Ubiquitin associated and SH3 domain containing B (UBASH3B), Chlorocebus sabaeus [A0A0D9S425]

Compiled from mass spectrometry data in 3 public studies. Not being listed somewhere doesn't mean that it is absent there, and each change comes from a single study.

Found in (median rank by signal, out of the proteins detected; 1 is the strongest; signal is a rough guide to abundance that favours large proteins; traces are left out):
- Vero E6 cells (Chlorocebus sabaeus with Severe acute respiratory syndrome coronavirus 2) — #2000 of 5200 (2 studies, 1600 to 2400)
- Vero E6 cells — #2000 of 5100 (2 studies, 1500 to 2600)
- COS-7 cells — #4700 of 7900 (1 study)